## PF3D7_1307700 (TOM1-like protein, putative), Plasmodium falciparum

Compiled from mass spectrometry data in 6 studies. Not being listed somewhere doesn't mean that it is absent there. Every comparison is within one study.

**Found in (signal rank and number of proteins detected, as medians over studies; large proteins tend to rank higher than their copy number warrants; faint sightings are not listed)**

- gametocytes [no. 1300 of 4300 (1 study)]
- cultured cells (Plasmodium falciparum with Homo sapiens) [no. 1500 of 2500 (1 study)]
- cultured cells [no. 1900 of 3800 (2 studies, 1700 to 2100)]
- asexual blood stage (Plasmodium falciparum with Homo sapiens) [no. 2800 of 5900 (1 study)]

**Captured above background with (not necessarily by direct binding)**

- rapalog vs no rapalog (C-terminal miniTurbo), in streptavidin pull-downs from asynchronous blood-stage Plasmodium falciparum parasites with endogenously tagged AP1 mu subunit and C-terminally fused miniTurbo: 5-fold (n=2)
- rapalog vs no rapalog (N-terminal miniTurbo), in streptavidin pull-downs from asynchronous blood-stage Plasmodium falciparum parasites with endogenously tagged AP1 mu subunit and N-terminally fused miniTurbo: 7.6-fold (n=2)
- PhIL1-BirA-GFP with biotin vs wild-type 3D7 with biotin, in streptavidin pull-downs from Plasmodium falciparum PfPhIL1-BirA-GFP blood-stage parasites vs streptavidin pull-downs from Plasmodium falciparum 3D7 blood-stage parasites: 3.3-fold (n=2)